## Protein SPT23 (SPT23) in Saccharomyces cerevisiae

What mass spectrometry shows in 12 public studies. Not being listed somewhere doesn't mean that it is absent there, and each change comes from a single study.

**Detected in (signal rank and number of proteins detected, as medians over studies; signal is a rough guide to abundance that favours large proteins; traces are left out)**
* cultured cells | #2800 of 4400 (3 studies, 1300 to 3100)

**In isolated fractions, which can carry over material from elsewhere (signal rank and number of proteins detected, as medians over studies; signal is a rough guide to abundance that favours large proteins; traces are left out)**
* cultured cells, ER membranes, Rtn1 immunoisolation | #650 of 2300 (1 study)

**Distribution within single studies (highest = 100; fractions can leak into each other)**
* fractions of cultured cells: ER membranes, Rtn1 immunoisolation 100, carbonate-washed membranes 22, crude membranes 10, whole 6

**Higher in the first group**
* Saccharomyces cerevisiae chemostat cultures at dilution rate 0.2 per hour; nitrogen limitation (C/N 30) vs carbon limitation: 2.1× (n=2)
* Saccharomyces cerevisiae chemostat cultures at dilution rate 0.2 per hour; nitrogen limitation (C/N 50) vs carbon limitation: 2.4× (n=2)
* Saccharomyces cerevisiae chemostat cultures at dilution rate 0.2 per hour; nitrogen limitation (C/N 115) vs carbon limitation: 3.5× (n=2)
* Saccharomyces cerevisiae BY4741 cells; 2 h glycerol at 37°C vs glucose, wild type: 1.7× (n=4)
* clarified lysate of Saccharomyces cerevisiae BY4742 cells from log-phase culture; desiccated and rehydrated soluble fraction vs total lysate: 2.7× (n=3)
* whole cells of Saccharomyces cerevisiae strain BY4741; oleate vs glucose as carbon source: 2.7× (n=4)

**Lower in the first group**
* soluble fraction of Saccharomyces cerevisiae cultures; 42 °C for 30 min then recovery at 25 °C vs 25 °C: 3.2× (n=3)
* chromatin fraction of alpha-factor G1-arrested Saccharomyces cerevisiae cells; Zeocin vs untreated, in wild-type cells: 1.4× (n=3)

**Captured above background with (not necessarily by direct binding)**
* anti-HA pull-downs from Saccharomyces cerevisiae cell lysates; HA-PUB1 WT pull-down vs background control pull-down: 3.4× (n=5)
* anti-HA pull-downs from Saccharomyces cerevisiae cell lysates; HA-PUB1 mutant N pull-down vs background control pull-down: 2.6× (n=5)

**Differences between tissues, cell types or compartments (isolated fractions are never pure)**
* Saccharomyces cerevisiae cells expressing Elo3 bait grown in SCD complete medium; Elo3-isolated ER membranes vs whole cell lysate: 17× higher (n=3)
* Saccharomyces cerevisiae cells expressing Rtn1 bait grown in SCD complete medium; Rtn1-isolated ER membranes vs whole cell lysate: 15× higher (n=3)

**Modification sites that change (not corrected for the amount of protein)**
* S595 phosphorylation (P35210): Saccharomyces cerevisiae wild-type cells grown in synthetic dextrose complete medium; nitrogen starvation vs exponential growth, wild type: 2.8× lower (n=6)
* S827 phosphorylation (P35210): Saccharomyces cerevisiae wild-type cells grown in synthetic dextrose complete medium; nitrogen starvation vs exponential growth, wild type: 5.9× lower (n=6)
* T476 phosphorylation (P35210): Saccharomyces cerevisiae cells grown in synthetic dextrose complete medium; rapamycin for 1 h vs untreated, in npr1 deletion cells: 1.6× higher (n=3)
* T476 phosphorylation (P35210): Saccharomyces cerevisiae wild-type cells grown in synthetic dextrose complete medium; nitrogen starvation vs exponential growth, wild type: 3.2× lower (n=6)